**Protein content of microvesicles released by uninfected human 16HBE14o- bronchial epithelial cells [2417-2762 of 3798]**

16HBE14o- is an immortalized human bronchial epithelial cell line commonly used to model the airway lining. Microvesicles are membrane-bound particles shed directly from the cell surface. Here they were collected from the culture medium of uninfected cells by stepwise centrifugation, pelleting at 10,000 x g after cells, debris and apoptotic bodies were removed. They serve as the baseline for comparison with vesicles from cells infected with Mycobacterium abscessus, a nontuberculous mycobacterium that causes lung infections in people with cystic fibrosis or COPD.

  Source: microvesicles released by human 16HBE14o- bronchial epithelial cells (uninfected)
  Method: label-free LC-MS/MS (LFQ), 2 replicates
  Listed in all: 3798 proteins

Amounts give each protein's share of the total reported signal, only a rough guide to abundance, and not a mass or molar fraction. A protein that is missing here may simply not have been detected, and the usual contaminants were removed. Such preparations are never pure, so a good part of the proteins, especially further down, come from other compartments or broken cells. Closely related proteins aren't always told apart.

gene	accession	amount (ppm)	detected_in	usual_location
HEBP1	Q9NRV9	43	2/2	cytoplasm
CDC5L	Q99459	42	2/2	nucleus and cytoplasm
ZWINT	O95229	42	1/2	nucleus and chromosome
TRABD	Q9H4I3	42	2/2	
GADD45GIP1	Q8TAE8	42	2/2	mitochondrion and nucleus
DHX16	O60231	42	2/2	nucleus and nucleoplasm
KDM1A	O60341	42	2/2	nucleus and chromosome
PCYT1A	P49585	42	2/2	cytoplasm and cytosol
DYNC1LI1	Q9Y6G9	42	2/2	cytoplasm and chromosome
FAHD1	Q6P587	42	2/2	mitochondrion and cytoplasm
PPAT	Q06203	42	2/2	
OSBPL9	Q96SU4	42	2/2	late endosome membrane and Golgi
RAB3GAP1	Q15042	42	2/2	cytoplasm and endoplasmic reticulum
FTH1	P02794	42	2/2	cytoplasm and lysosome
CDC16	Q13042	42	2/2	cytoplasm and cytoskeleton
DEGS1	O15121	42	2/2	mitochondrion and endoplasmic reticulum
GOSR1	O95249	42	2/2	Golgi
SLC20A2	Q08357	42	2/2	cell membrane and apical cell membrane
FAM91A1	Q658Y4	42	2/2	Golgi and cytoplasmic vesicle
MARCHF5	Q9NX47	42	2/2	mitochondrion and endoplasmic reticulum
VPS18	Q9P253	42	2/2	late endosome membrane and lysosome
MEPCE	Q7L2J0	42	2/2	nucleus
LARP1	Q6PKG0	42	2/2	cytoplasm and cytoplasmic granule
MPST	P25325	42	2/2	cytoplasm and mitochondrion
RLIG1	Q8N999	42	2/2	
USP15	Q9Y4E8	42	2/2	cytoplasm and nucleus
THG1L	Q9NWX6	42	2/2	cytoplasm and mitochondrion
OCLN	Q16625	42	2/2	cell membrane and cell junction
LAMB1	P07942	42	2/2	secreted and extracellular space
NOL7	Q9UMY1	42	2/2	nucleus and nucleolus
PFAS	O15067	42	2/2	cytoplasm
SPAG9	O60271	42	2/2	cytoplasm and perinuclear region
SEPTIN10	Q9P0V9	42	2/2	cytoplasm and cytoskeleton
NRDC	O43847	42	2/2	mitochondrion and cell projection
PCNP	Q8WW12	42	2/2	nucleus
NIT1	Q86X76	42	2/2	mitochondrion and cytoplasm
NOL6	Q9H6R4	42	2/2	nucleus and nucleolus
CRK	P46108	42	2/2	cytoplasm and cell membrane
PRXL2A	Q9BRX8	42	2/2	cytoplasm and secreted
RNGTT	O60942	41	2/2	nucleus
LSS	P48449	41	2/2	endoplasmic reticulum
PDP1	Q9P0J1	41	2/2	mitochondrion
RHOG	P84095	41	2/2	cell membrane
WDR46	O15213	41	2/2	nucleus and nucleolus
WDR11	Q9BZH6	41	2/2	cytoplasm and cytoskeleton
SEC23A	Q15436	41	2/2	cytoplasmic vesicle and copii-coated vesicle membrane
PRIM1	P49642	41	2/2	
PPIL3	Q9H2H8	41	2/2	
ACO1	P21399	41	2/2	cytoplasm and cytosol
STRN	O43815	41	2/2	cytoplasm and membrane
PDCD5	O14737	41	2/2	
HTATIP2	Q9BUP3	41	2/2	cytoplasm
TPP2	P29144	41	2/2	cytoplasm and nucleus
CMSS1	Q9BQ75	41	2/2	
CIAPIN1	Q6FI81	41	2/2	cytoplasm and nucleus
EXOC4	Q96A65	41	2/2	midbody and midbody ring
SEC24D	O94855	41	2/2	cytoplasmic vesicle and copii-coated vesicle membrane
ELMOD2	Q8IZ81	41	2/2	
PANK4	Q9NVE7	41	2/2	cytoplasm
LIMS1	P48059	41	2/2	cell junction and focal adhesion
LRBA	P50851	41	2/2	cell membrane and endoplasmic reticulum
XAB2	Q9HCS7	41	2/2	nucleus
TEX10	Q9NXF1	41	2/2	nucleus and nucleoplasm
ZC3H15	Q8WU90	41	2/2	cytoplasm and nucleus
TNPO3	Q9Y5L0	41	2/2	nucleus and cytoplasm
SCARB2	Q14108	41	2/2	lysosome
ABAT	P80404	41	2/2	mitochondrion
DCTN2	Q13561	41	2/2	cytoplasm and cytoskeleton
SUN2	Q9UH99	41	2/2	nucleus and endosome membrane
TLR3	O15455	41	1/2	endoplasmic reticulum and endosome membrane
RABIF	P47224	41	2/2	
PPP1R3D	O95685	41	2/2	
UTP4	Q969X6	41	2/2	nucleus and nucleolus
GPR89B/GPR89A	P0CG08	41	2/2	Golgi
TRAPPC1	Q9Y5R8	41	2/2	Golgi and endoplasmic reticulum
VPS53	Q5VIR6	40	2/2	Golgi and endosome membrane
PLS1	Q14651	40	2/2	cytoplasm and cell projection
METAP2	P50579	40	2/2	cytoplasm
BLMH	Q13867	40	2/2	cytoplasm and cytoplasmic granule
GPAT3	Q53EU6	40	2/2	endoplasmic reticulum
HGH1	Q9BTY7	40	2/2	
GSS	P48637	40	2/2	
EVPL	Q92817	40	2/2	cell junction and desmosome
HUS1	O60921	40	2/2	nucleus and cytoplasm
PTPN6	P29350	40	2/2	cytoplasm and nucleus
EMC4	Q5J8M3	40	2/2	endoplasmic reticulum
FERMT2	Q96AC1	40	2/2	cytoplasm and cell cortex
COA7	Q96BR5	40	2/2	mitochondrion
THUMPD1	Q9NXG2	40	2/2	
GEMIN4	P57678	40	2/2	cytoplasm and nucleus
THOC5	Q13769	40	2/2	nucleus and cytoplasm
HPRT1	P00492	40	2/2	cytoplasm
ACSS2	Q9NR19	40	2/2	cytoplasm and cytosol
EIPR1	Q53HC9	40	2/2	Golgi
RASA1	P20936	40	2/2	cytoplasm
POLD3	Q15054	40	2/2	cytoplasm and nucleus
SDCBP	O00560	40	2/2	cell junction and focal adhesion
SH3GLB2	Q9NR46	40	2/2	cytoplasm
NUCB2	P80303	40	2/2	Golgi and membrane
TMEM87B	Q96K49	40	2/2	Golgi
ACAA2	P42765	40	2/2	mitochondrion
IST1	P53990	40	2/2	cytoplasmic vesicle and cytoplasm
UFC1	Q9Y3C8	40	2/2	
PLEK2	Q9NYT0	40	2/2	cell projection and lamellipodium membrane
ITGA5	P08648	40	2/2	cell membrane and cell junction
SLC35A4	L0R6Q1	40	2/2	mitochondrion
PFDN4	Q9NQP4	40	2/2	nucleus and cytoplasm
SMAD3	P84022	40	2/2	cytoplasm and nucleus
MMAB	Q96EY8	40	2/2	mitochondrion
ATP6AP1	Q15904	40	2/2	endoplasmic reticulum and cytoplasmic vesicle
HERC4	Q5GLZ8	40	2/2	cytoplasm and cytosol
MTHFS	P49914	39	2/2	cytoplasm
BAIAP2L1	Q9UHR4	39	2/2	cytoplasm and cytoskeleton
LMAN2L	Q9H0V9	39	2/2	endoplasmic reticulum and Golgi
SEC24A	O95486	39	2/2	cytoplasmic vesicle and copii-coated vesicle membrane
DCAF7	P61962	39	2/2	cytoplasm and nucleus
LYZ	P61626	39	1/2	secreted
IK	Q13123	39	2/2	nucleus and nucleoplasm
POLE3	Q9NRF9	39	2/2	nucleus
NRAS	P01111	39	2/2	cell membrane and Golgi
NELFCD	Q8IXH7	39	2/2	nucleus
DNAJC8	O75937	39	2/2	nucleus
CORO1A	P31146	39	2/2	cytoplasm and cytoskeleton
ANO6	Q4KMQ2	39	2/2	cell membrane
RBMS2	Q15434	39	2/2	nucleus
XPOT	O43592	39	2/2	nucleus and cytoplasm
MAP7D1	Q3KQU3	39	2/2	cytoplasm and cytoskeleton
PAK1IP1	Q9NWT1	39	2/2	nucleus and nucleolus
UNC13D	Q70J99	39	2/2	cytoplasm and membrane
CPOX	P36551	39	2/2	mitochondrion
MAP2K4	P45985	39	2/2	cytoplasm and nucleus
PURB	Q96QR8	39	2/2	nucleus
UFM1	P61960	39	2/2	nucleus and cytoplasm
ATOX1	O00244	39	2/2	
NELFB	Q8WX92	39	2/2	nucleus
SMARCD2	Q92925	39	2/2	nucleus
DSC2	Q02487	39	2/2	cell membrane and cell junction
SLC12A4	Q9UP95	39	2/2	cell membrane
PFDN6	O15212	39	2/2	
ZFR	Q96KR1	39	2/2	nucleus and cytoplasm
TIMMDC1	Q9NPL8	39	2/2	mitochondrion
NMD3	Q96D46	39	2/2	cytoplasm and nucleus
OTUD6B	Q8N6M0	39	2/2	
LSM4	Q9Y4Z0	39	2/2	nucleus
CDV3	Q9UKY7	39	2/2	cytoplasm
TRMT61A	Q96FX7	39	2/2	nucleus
PCID2	Q5JVF3	39	2/2	cytoplasm and nucleus
HSPA13	P48723	39	2/2	microsome and endoplasmic reticulum
LCMT1	Q9UIC8	38	2/2	
PKP3	Q9Y446	38	2/2	nucleus and cell junction
TIMM17B	O60830	38	2/2	mitochondrion
ALDH4A1	P30038	38	2/2	mitochondrion
PPP1R14B	Q96C90	38	2/2	cytoplasm
TRRAP	Q9Y4A5	38	2/2	nucleus
ALG6	Q9Y672	38	2/2	endoplasmic reticulum
DBR1	Q9UK59	38	2/2	nucleus
MSTO1	Q9BUK6	38	2/2	mitochondrion and cytoplasm
SEC24B	O95487	38	2/2	cytoplasmic vesicle and copii-coated vesicle membrane
DNTTIP2	Q5QJE6	38	2/2	nucleus and nucleolus
ECSIT	Q9BQ95	38	2/2	cytoplasm and nucleus
HERC5	Q9UII4	38	2/2	cytoplasm and perinuclear region
TFAP2A	P05549	38	2/2	nucleus
CPSF2	Q9P2I0	38	2/2	nucleus
COG4	Q9H9E3	38	2/2	cytoplasm and cytosol
NBN	O60934	38	2/2	nucleus and chromosome
SPTBN2	O15020	38	2/2	cytoplasm and cytoskeleton
GOSR2	O14653	38	2/2	Golgi and endoplasmic reticulum
TSG101	Q99816	38	2/2	cytoplasm and early endosome membrane
UBA3	Q8TBC4	38	2/2	
TIGAR	Q9NQ88	38	2/2	cytoplasm and nucleus
SCAF4	O95104	38	2/2	nucleus
TRIM47	Q96LD4	38	2/2	cytoplasm and nucleus
UTP3	Q9NQZ2	38	2/2	nucleus and nucleolus
DDX56	Q9NY93	38	2/2	nucleus and nucleolus
PGLS	O95336	38	2/2	cytoplasm
UBE2T	Q9NPD8	37	2/2	nucleus
DNAAF5	Q86Y56	37	2/2	cytoplasm and dynein axonemal particle
ASS1	P00966	37	2/2	cytoplasm and cytosol
PDLIM4	P50479	37	2/2	cytoplasm and cytoskeleton
MAP2K2	P36507	37	2/2	cytoplasm and membrane
FN3KRP	Q9HA64	37	2/2	
RCL1	Q9Y2P8	37	2/2	nucleus and nucleolus
DNAJC9	Q8WXX5	37	2/2	nucleus and cytoplasm
PPP1R12A	O14974	37	2/2	cytoplasm and cytoskeleton
YTHDF2	Q9Y5A9	37	2/2	cytoplasm and cytosol
ARRB2	P32121	37	2/2	cytoplasm and nucleus
INF2	Q27J81	37	2/2	cytoplasm and perinuclear region
KIF2A	O00139	37	2/2	cytoplasm and cytoskeleton
SLC39A11	Q8N1S5	37	2/2	cell membrane and nucleus
CMTR1	Q8N1G2	37	2/2	nucleus
EFEMP1	Q12805	37	2/2	secreted and extracellular space
ALG2	Q9H553	37	2/2	endoplasmic reticulum
DRAP1	Q14919	37	2/2	nucleus
COQ9	O75208	37	1/2	mitochondrion
AGPAT2	O15120	37	2/2	endoplasmic reticulum
ABHD12	Q8N2K0	37	2/2	endoplasmic reticulum
RFC1	P35251	37	2/2	nucleus
HGS	O14964	37	2/2	cytoplasm and early endosome membrane
CDC23	Q9UJX2	37	2/2	
LCLAT1	Q6UWP7	37	2/2	endoplasmic reticulum
NUB1	Q9Y5A7	37	2/2	nucleus
DDX60	Q8IY21	37	2/2	cytoplasm
CCS	O14618	37	2/2	cytoplasm
LRRC8A	Q8IWT6	37	2/2	cell membrane and lysosome
LTN1	O94822	37	2/2	cytoplasm and cytosol
SLFN5	Q08AF3	37	2/2	
SLC44A1	Q8WWI5	37	2/2	cell membrane and mitochondrion
APOO	Q9BUR5	37	2/2	mitochondrion and secreted
RO60	P10155	37	2/2	cytoplasm
NCBP2	P52298	37	2/2	nucleus and cytoplasm
TOX4	O94842	37	2/2	nucleus and chromosome
NUP35	Q8NFH5	37	2/2	nucleus and nuclear pore complex
PRKAB1	Q9Y478	37	2/2	
GNL2	Q13823	37	2/2	nucleus and nucleolus
LANCL2	Q9NS86	37	2/2	nucleus and cytoplasm
DNAJC2	Q99543	37	2/2	nucleus and cytoplasm
AK6	Q9Y3D8	37	2/2	cytoplasm and nucleus
RBBP5	Q15291	37	2/2	nucleus
ABHD11	Q8NFV4	37	2/2	mitochondrion
RRAGA/RRAGB	Q7L523	37	2/2	cytoplasm and nucleus
AURKB	Q96GD4	37	2/2	nucleus and chromosome
SLC12A7	Q9Y666	37	2/2	cell membrane
RBM17	Q96I25	37	2/2	nucleus
SRGAP2/SRGAP2C	O75044	37	2/2	cell membrane and cell projection
MRPL20	Q9BYC9	37	2/2	mitochondrion
POLR1E	Q9GZS1	37	2/2	nucleus and nucleolus
OSBPL8	Q9BZF1	37	2/2	endoplasmic reticulum and nucleus
ILK	Q13418	36	2/2	cell junction and focal adhesion
ARMC1	Q9NVT9	36	2/2	cytoplasm and mitochondrion
IFIT5	Q13325	36	2/2	cell projection and ruffle membrane
MPHOSPH10	O00566	36	2/2	nucleus and nucleolus
PSTPIP2	Q9H939	36	2/2	cytoplasm and membrane
NFU1	Q9UMS0	36	2/2	mitochondrion and cytoplasm
PGM2	Q96G03	36	2/2	cytoplasm and cytosol
PIP4P1	Q86T03	36	2/2	late endosome membrane and lysosome
GTPBP10	A4D1E9	36	2/2	nucleus and nucleolus
MYO19	Q96H55	36	2/2	mitochondrion and cytoplasm
NRM	Q8IXM6	36	2/2	nucleus
STXBP2	Q15833	36	2/2	
MRPL32	Q9BYC8	36	2/2	mitochondrion
DDI2	Q5TDH0	36	2/2	cytoplasm and cytosol
NLN	Q9BYT8	36	2/2	mitochondrion and cytoplasm
MAP4	P27816	36	2/2	cytoplasm and cytoskeleton
VPS4A	Q9UN37	36	2/2	late endosome membrane and midbody
CCDC90B	Q9GZT6	36	2/2	mitochondrion
AAGAB	Q6PD74	36	2/2	cytoplasm and cytosol
MPC2	O95563	36	2/2	mitochondrion
METTL1	Q9UBP6	36	2/2	nucleus
PPAN	Q9NQ55	36	2/2	nucleus and nucleolus
BRK1	Q8WUW1	36	2/2	cytoplasm and cytoskeleton
UBXN7	O94888	36	2/2	nucleus
CASP8	Q14790	36	2/2	cytoplasm and nucleus
RBM22	Q9NW64	36	2/2	nucleus and cytoplasm
NT5C2	P49902	36	2/2	cytoplasm and cytosol
SPAG5	Q96R06	36	2/2	cytoplasm and cytoskeleton
ATPAF1	Q5TC12	36	2/2	mitochondrion
SNX5	Q9Y5X3	36	2/2	endosome and early endosome
NOP14	P78316	36	2/2	nucleus and nucleolus
CWC27	A0A8I5KW10	36	2/2	
RTF1	Q92541	36	2/2	nucleus and nucleoplasm
MAPK14	Q16539	36	2/2	cytoplasm and nucleus
LRRC40	Q9H9A6	36	2/2	
GTF3C3	Q9Y5Q9	36	2/2	nucleus
HNRNPLL	Q8WVV9	36	2/2	
WDR74	Q6RFH5	36	2/2	nucleus and nucleolus
CEBPB	P17676	36	2/2	nucleus and cytoplasm
NELFE	P18615	36	2/2	nucleus and chromosome
RABGAP1	Q9Y3P9	36	2/2	cytoplasm and cytosol
PFKFB2	O60825	35	2/2	
ASNS	P08243	35	2/2	
SMARCE1	Q969G3	35	2/2	nucleus
GPKOW	Q92917	35	2/2	nucleus
MRPL21	Q7Z2W9	35	2/2	mitochondrion
HSPA14	Q0VDF9	35	2/2	cytoplasm and cytosol
MAP1S	Q66K74	35	2/2	nucleus and cytoplasm
SLC27A4	Q6P1M0	35	2/2	endoplasmic reticulum
RBM15	Q96T37	35	2/2	nucleus and nucleoplasm
GATB	O75879	35	2/2	mitochondrion
PARS2	Q7L3T8	35	2/2	mitochondrion
DNAJB12	Q9NXW2	35	2/2	endoplasmic reticulum and nucleus
MORF4L1	Q9UBU8	35	2/2	nucleus
ERAL1	O75616	35	2/2	mitochondrion
RANBP3	Q9H6Z4	35	2/2	cytoplasm and nucleus
STX7	O15400	35	2/2	early endosome membrane
SHPK	Q9UHJ6	35	2/2	cytoplasm
JMJD6	Q6NYC1	35	2/2	nucleus and nucleoplasm
BROX	Q5VW32	35	2/2	nucleus
NUFIP2	Q7Z417	35	2/2	nucleus and cytoplasm
HELLS	Q9NRZ9	35	2/2	nucleus
RBM42	Q9BTD8	35	2/2	nucleus and cytoplasm
CHMP7	Q8WUX9	35	2/2	cytoplasm and nucleus
COMMD8	Q9NX08	35	2/2	cytoplasm and nucleus
SDAD1	Q9NVU7	35	2/2	nucleus and nucleolus
EHHADH	Q08426	35	2/2	peroxisome
PAPOLA	P51003	35	2/2	cytoplasm and nucleus
FAM50A	Q14320	35	2/2	nucleus
MCMBP	Q9BTE3	35	2/2	nucleus
PRRC2C	Q9Y520	35	2/2	cytoplasm and stress granule
ZNF638	Q14966	35	2/2	nucleus
SSH3	Q8TE77	35	2/2	cytoplasm and cytoskeleton
UACA	Q9BZF9	35	2/2	nucleus and cytoplasm
MTIF2	P46199	35	2/2	mitochondrion
TFCP2	Q12800	35	2/2	nucleus
ANKRD17	O75179	35	2/2	cytoplasm and nucleus
PDE12	Q6L8Q7	35	2/2	mitochondrion
RPIA	P49247	34	2/2	
EED	O75530	34	2/2	nucleus and chromosome
HOOK1	Q9UJC3	34	2/2	cytoplasm and cytoskeleton
NCSTN	Q92542	34	2/2	membrane and cytoplasmic vesicle membrane
NOP9	Q86U38	34	2/2	
PPCS	Q9HAB8	34	2/2	
PPP2R5D	Q14738	34	2/2	cytoplasm and nucleus
LSG1	Q9H089	34	2/2	cytoplasm and endoplasmic reticulum
GIGYF2	Q6Y7W6	34	2/2	
LARP7	Q4G0J3	34	2/2	nucleus and nucleoplasm
MEMO1	Q9Y316	34	2/2	
TRAPPC2L	Q9UL33	34	2/2	cytoplasm and perinuclear region
PHF6	Q8IWS0	34	2/2	nucleus and nucleolus
FADD	Q13158	34	2/2	cytoplasm
PLAT	P00750	34	2/2	secreted and extracellular space
PDCL3	Q9H2J4	34	2/2	cytoplasm and perinuclear region
EEA1	Q15075	34	2/2	cytoplasm and early endosome membrane
NOL9	Q5SY16	34	2/2	nucleus and nucleolus
RUFY1	Q96T51	34	2/2	early endosome membrane
NAGA	P17050	34	2/2	lysosome
RANBP6	O60518	34	2/2	cytoplasm and nucleus
VPS51	Q9UID3	34	2/2	Golgi and recycling endosome
ABCG2	Q9UNQ0	34	2/2	cell membrane and apical cell membrane
VAV2	P52735	34	2/2	
BYSL	Q13895	34	2/2	cytoplasm and nucleus
TRMT1L	Q7Z2T5	34	2/2	nucleus and nucleolus
CHAF1B	Q13112	34	2/2	nucleus and cytoplasm
PDPR	Q8NCN5	34	2/2	mitochondrion
BCL2L13	Q9BXK5	34	2/2	mitochondrion and nucleus
SLC1A3	P43003	34	2/2	cell membrane
GCC2	Q8IWJ2	34	2/2	cytoplasm and Golgi
CASK	O14936	34	2/2	nucleus and cytoplasm
NUDT15	Q9NV35	34	2/2	
SELENOF	O60613	34	2/2	endoplasmic reticulum
TELO2	Q9Y4R8	34	2/2	cytoplasm and membrane
DDX20	Q9UHI6	34	2/2	cytoplasm and nucleus
MTOR	P42345	34	2/2	lysosome and endoplasmic reticulum
STRIP1/STRIP2	Q5VSL9	34	2/2	cytoplasm
ACAA1	P09110	33	2/2	peroxisome
FASTKD2	Q9NYY8	33	2/2	mitochondrion
UBASH3B	Q8TF42	33	2/2	cytoplasm and nucleus